# Glutathione S-transferase omega-like 2 (ECM4) in Saccharomyces cerevisiae [P36156]

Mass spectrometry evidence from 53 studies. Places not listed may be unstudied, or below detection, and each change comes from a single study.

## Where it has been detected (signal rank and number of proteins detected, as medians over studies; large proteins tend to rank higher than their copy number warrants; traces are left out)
- colonies | #1100 of 2500 (1 study)
- cultured cells | #1400 of 3300 (40 studies, middle half 920 to 1900)
- meiotic cells | #1600 of 2600 (1 study)

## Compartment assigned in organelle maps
- cytosol | yeast cells

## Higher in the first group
- tunicamycin (4 h) vs untreated, in wild-type Saccharomyces cerevisiae cells grown in SCD medium: 13x (n=4)
- rpn4 deletion vs wild type, both untreated, in wild-type Saccharomyces cerevisiae cells grown in SCD medium: 3.6x (n=4)
- tunicamycin (4 h) vs untreated, in rpn4 deletion cells, in wild-type Saccharomyces cerevisiae cells grown in SCD medium: 4x (n=4)
- ups1Δ vs wild type, in Saccharomyces cerevisiae cells grown in synthetic complete glucose medium: 2.9x (n=4)
- 2 h glycerol at 37°C vs glucose, wild type, in Saccharomyces cerevisiae BY4741 cells: 1.9x (n=4)
- desiccated and rehydrated soluble fraction vs total lysate, in clarified lysate of Saccharomyces cerevisiae BY4742 cells from log-phase culture: 2.2x (n=3)
- 8 mM DTT (2 h) vs untreated, in whole-cell homogenate of Saccharomyces cerevisiae (strain SSY122) cells grown in SCD medium: 3.2x (n=3)
- 2 ug/ml tunicamycin (3 h) vs untreated, in whole-cell homogenate of Saccharomyces cerevisiae (strain SSY122) cells grown in SCD medium: 6.1x (n=3)
- ethanol vs glucose as carbon source, wild type, in Saccharomyces cerevisiae cells: 30x (n=4)
- prior heat shock vs no heat shock, 1 h glucose starvation, in haploid Saccharomyces cerevisiae cells grown in SCD medium: 2.4x (n=4)
- prior heat shock vs no heat shock, 20 h glucose starvation, in haploid Saccharomyces cerevisiae cells grown in SCD medium: 1.8x (n=4)

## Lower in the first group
- psr1 psr2 double deletion vs wild type, in Saccharomyces cerevisiae P1 strain colonies grown 4 days on GMA medium: 1.6x (n=3)
- two-compartment scale-down system with glucose gradients vs single well-mixed chemostat, in glucose-limited chemostat cultures of Saccharomyces cerevisiae CEN.PK113-7D: 1.7x (n=18)
- Zeocin vs untreated, in arp8 deletion cells, in whole-cell extract of alpha-factor G1-arrested Saccharomyces cerevisiae cells: 1.3x (n=3)
- 2 h recovery vs YPE growth, wild type, in Saccharomyces cerevisiae cells: 1.9x (n=3)
- rrp6 deletion vs wild type, both naive, in Saccharomyces cerevisiae BY4741 rrp6 deletion cells vs Saccharomyces cerevisiae BY4741 wild-type cells: 2.7x (n=4)
- atg13 deletion vs wild type, both under nitrogen starvation, in Saccharomyces cerevisiae W303-derived yeast cells: 2.2x (n=3)
- atg13 pho81 double deletion vs wild type, both under nitrogen starvation, in Saccharomyces cerevisiae W303-derived yeast cells: 2.2x (n=3)
- oleate vs glucose as carbon source, in whole cells of Saccharomyces cerevisiae strain BY4741: 2x (n=4)
- Sam37 S194E,S199E,T201E phosphomimetic mutant vs wild type, both at 37 °C, in mitochondria isolated from Saccharomyces cerevisiae YPH499 cells: 1.8x (n=4)